== Usp domain-containing protein (VIT_04s0079g00610), Vitis vinifera ==

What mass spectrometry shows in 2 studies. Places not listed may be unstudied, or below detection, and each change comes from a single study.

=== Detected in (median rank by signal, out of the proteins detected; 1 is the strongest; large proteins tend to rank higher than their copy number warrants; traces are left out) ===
• leaf petiole (Vitis vinifera with Grapevine red blotch virus) [rank 1100 of 4000 (1 study)]
• leaf petiole [rank 1600 of 3900 (1 study)]

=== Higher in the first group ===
• berry mesocarp of Niagara Rosada grapevine | veraison vs pre-veraison | 1.7x (n=3)
• berry mesocarp of Niagara Rosada grapevine | post-veraison vs pre-veraison | 2.5x (n=3)